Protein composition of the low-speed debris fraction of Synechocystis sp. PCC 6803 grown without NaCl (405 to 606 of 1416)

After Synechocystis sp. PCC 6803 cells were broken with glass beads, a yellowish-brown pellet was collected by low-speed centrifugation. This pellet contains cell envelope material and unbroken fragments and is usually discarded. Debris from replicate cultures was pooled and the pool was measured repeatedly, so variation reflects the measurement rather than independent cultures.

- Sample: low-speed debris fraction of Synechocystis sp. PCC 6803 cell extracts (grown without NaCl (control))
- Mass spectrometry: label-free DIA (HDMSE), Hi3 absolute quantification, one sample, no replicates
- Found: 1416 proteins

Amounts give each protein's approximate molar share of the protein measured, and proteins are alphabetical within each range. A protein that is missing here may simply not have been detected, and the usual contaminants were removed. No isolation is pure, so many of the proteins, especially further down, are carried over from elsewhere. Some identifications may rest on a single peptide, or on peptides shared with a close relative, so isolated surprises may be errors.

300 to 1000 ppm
- adk2, Adenylate kinase 2
- ahcY, Adenosylhomocysteinase
- apt, Adenine phosphoribosyltransferase
- argC, N-acetyl-gamma-glutamyl-phosphate reductase
- argH, Argininosuccinate lyase
- argS, Arginine--tRNA ligase
- aroB, 3-dehydroquinate synthase
- asnS, Asparagine--tRNA ligase
- bfrB, Bacterioferritin BfrB
- carA, Carbamoyl phosphate synthase small chain
- ccmP, Carboxysome shell protein CcmP
- cpcT, Chromophore lyase CpcT/CpeT
- crhR, RNA helicase CrhR
- dapL, LL-diaminopimelate aminotransferase
- der, GTPase Der
- dfa3, Putative diflavin flavoprotein A 3
- dnaK1, Chaperone protein dnaK1
- dnaK3, Chaperone protein dnaK3
- dxr, 1-deoxy-D-xylulose 5-phosphate reductoisomerase
- efp, Elongation factor P
- fabZ, 3-hydroxyacyl-[acyl-carrier-protein] dehydratase FabZ
- ffh, Signal recognition particle protein
- folD, Bifunctional protein FolD
- ftsH1, ATP-dependent zinc metalloprotease FtsH 1
- ftsY, Signal recognition particle receptor FtsY
- fur, Ferric uptake regulation protein
- futA1, Iron uptake protein A1
- ggpS, Glucosylglycerol-phosphate synthase
- glgA2, Probable glycogen synthase 2
- glgP, Glycogen phosphorylase
- gpx2, Hydroperoxy fatty acid reductase Gpx2
- gshB, Glutathione synthetase
- hemA, Glutamyl-tRNA reductase
- hemB, Delta-aminolevulinic acid dehydratase
- hglK, HglK
- hisD, Histidinol dehydrogenase
- hom, Homoserine dehydrogenase
- ilvD, Dihydroxy-acid dehydratase
- infA, Translation initiation factor IF-1
- infC, Translation initiation factor IF-3
- kaiB1, Circadian clock oscillator protein KaiB1
- kaiC1, Circadian clock oscillator protein KaiC 1
- kaiC3, Circadian clock protein KaiC3
- leuA, 2-isopropylmalate synthase
- leuD, 3-isopropylmalate dehydratase small subunit
- lpxB, Lipid-A-disaccharide synthase
- lpxD, UDP-3-O-acylglucosamine N-acyltransferase
- lysA, Diaminopimelate decarboxylase
- lysS, Lysine--tRNA ligase
- mdh, Malate dehydrogenase
- metH, Methionine synthase
- mrp, Iron-sulfur cluster carrier protein
- murD, UDP-N-acetylmuramoylalanine--D-glutamate ligase
- murE, UDP-N-acetylmuramoyl-L-alanyl-D-glutamate--2,6-diaminopimelate ligase
- ndbB, Demethylphylloquinone reductase NdbB
- ndhA, NAD(P)H-quinone oxidoreductase subunit 1
- ndhI, NAD(P)H-quinone oxidoreductase subunit I
- ndhJ, NAD(P)H-quinone oxidoreductase subunit J
- ndhK1, NAD(P)H-quinone oxidoreductase subunit K 1
- nrtC, Nitrate import ATP-binding protein NrtC
- ntcA, Global nitrogen regulator
- pds, Phytoene dehydrogenase
- pepA, Probable cytosol aminopeptidase
- pfkA1, ATP-dependent 6-phosphofructokinase 1
- ppa, Inorganic pyrophosphatase
- ppc, Phosphoenolpyruvate carboxylase
- ppsA, Phosphoenolpyruvate synthase
- proA1, Gamma-glutamyl phosphate reductase 1
- proS, Proline--tRNA ligase
- prs, Ribose-phosphate pyrophosphokinase
- purC, Phosphoribosylaminoimidazole-succinocarboxamide synthase
- purM, Phosphoribosylformylglycinamidine cyclo-ligase
- purT, Formate-dependent phosphoribosylglycinamide formyltransferase
- pyrE, Orotate phosphoribosyltransferase
- pyrR, Bifunctional protein PyrR
- rpiA, Ribose-5-phosphate isomerase A
- rplS, Large ribosomal subunit protein bL19
- rplV, Large ribosomal subunit protein uL22
- rplX, Large ribosomal subunit protein uL24
- rpmC, Large ribosomal subunit protein uL29
- rps1b, Small ribosomal subunit protein bS1B
- rpsF, Small ribosomal subunit protein bS6
- rpsL, Small ribosomal subunit protein uS12
- rpsO, Small ribosomal subunit protein uS15
- rpsT, Small ribosomal subunit protein bS20
- rub, Rubredoxin
- sigA, RNA polymerase sigma factor SigA
- sll0038, PatA subfamily
- sll0039, CheY subfamily
- sll0043, CheA like protein
- sll0048, Sll0048 protein
- sll0086, Putative arsenical pump-driving ATPase
- sll0103, Uncharacterized protein sll0103
- sll0148, Sll0148 protein
- sll0157, Sll0157 protein
- sll0172, Sll0172 protein
- sll0185, Sll0185 protein
- sll0208, Aldehyde decarbonylase
- sll0227, Probable peptidyl-prolyl cis-trans isomerase sll0227
- sll0318, Sll0318 protein
- sll0335, Uncharacterized protein sll0335
- sll0350, Sll0350 protein
- sll0374, High-affinity branched-chain amino acid transport ATP-binding protein
- sll0497, Sll0497 protein
- sll0558, Ycf53-like protein
- sll0585, Sll0585 protein
- sll0749, Sll0749 protein
- sll0764, High-affinity branched-chain amino acid transport ATP-binding protein
- sll0887, Sll0887 protein
- sll0923, Exopolysaccharide export protein
- sll0936, Uncharacterized protein sll0936
- sll1033, Sll1033 protein
- sll1080, Sll1080 protein
- sll1118, UPF0145 protein sll118
- sll1143, ATP-dependent DNA helicase (EC 3.6.4.12)
- sll1221, Hydrogenase subunit
- sll1314, C4-dicarboxylase binding protein
- sll1343, Aminopeptidase
- sll1380, Sll1380 protein
- sll1384, Sll1384 protein
- sll1453, Nitrate transport protein NrtD
- sll1456, Sll1456 protein
- sll1466, Sll1466 protein
- sll1528, Sll1528 protein
- sll1530, Sll1530 protein
- sll1581, GumB protein
- sll1594, Rubisco operon transcriptional regulator
- sll1682, Alanine dehydrogenase (EC 1.4.1.1)
- sll1709, Glucose dehydrogenase
- sll1872, Membrane bound protein LytR
- sll1885, Sll1885 protein
- sll1981, Acetolactate synthase
- sll7089, CRISPR-associated RAMP Cmr3
- slr0051, Carbonic anhydrase
- slr0076, Iron-sulfur cluster assembly SufBD family protein slr0076
- slr0106, Slr0106 protein
- slr0163, Pilin biogenesis protein
- slr0171, Ycf37 gene product
- slr0172, IMP dehydrogenase
- slr0260, Cob(I)alamin adenosyltransferase
- slr0369, Cation or drug efflux system protein
- slr0374, Cell division cycle protein
- slr0453, Probable phosphoketolase
- slr0484, Sensory transduction histidine kinase
- slr0583, Slr0583 protein
- slr0606, Slr0606 protein
- slr0624, Slr0624 protein
- slr0659, Oligopeptidase A
- slr0692, Ycf45 protein
- slr0721, Malic enzyme
- slr0739, Geranylgeranyl pyrophosphate synthase
- slr0821, Putative sulfur carrier protein slr0821
- slr0835, MoxR protein
- slr0848, Slr0848 protein
- slr0869, Slr0869 protein
- slr0929, Slr0929 protein
- slr0942, Aldo/keto reductase slr0942
- slr1042, CheY subfamily
- slr1097, Slr1097 protein
- slr1104, Slr1104 protein
- slr1106, Prohibitin
- slr1239, Pyridine nucleotide transhydrogenase alpha subunit
- slr1240, Slr1240 protein
- slr1247, Phosphate-binding protein
- slr1258, Slr1258 protein
- slr1367, Alpha-1,4 glucan phosphorylase (EC 2.4.1.1)
- slr1385, Slr1385 protein
- slr1393, Sensory transduction histidine kinase
- slr1395, Slr1395 protein
- slr1513, Membrane-associated protein slr1513
- slr1533, Slr1533 protein
- slr1564, RNA polymerase sigma-37
- slr1567, Slr1567 protein
- slr1609, Long-chain-fatty-acid CoA ligase
- slr1617, Slr1617 protein
- slr1658, Slr1658 protein
- slr1694, Activator of photopigment and puc expression
- slr1722, IMP dehydrogenase subunit
- slr1735, ABC transporter
- slr1751, Carboxyl-terminal protease
- slr1753, Slr1753 protein
- slr1852, Slr1852 protein
- slr1909, NarL subfamily
- slr1944, Slr1944 protein
- slr1949, Thylakoid membrane protein slr1949
- slr1958, Slr1958 protein
- slr1962, Slr1962 protein
- slr2005, Slr2005 protein
- slr2015, Slr2015 protein
- slr2025, Slr2025 protein
- slr2105, Slr2105 protein
- slr2124, Short-chain alcohol dehydrogenase family
- slr8015, ParA family plasmid partitioning protein
- spkA, Serine/threonine-protein kinase A
- ssl0294, UPF0426 protein ssl0294
- ssr1528, Ssr1528 protein
- ssr3341, Ssr3341 protein
- trpD, Anthranilate phosphoribosyltransferase
- trpS, Tryptophan--tRNA ligase
- tyrS, Tyrosine--tRNA ligase
- ycf39, Photosystem II assembly factor Ycf39
- ycf4, Photosystem I assembly protein Ycf4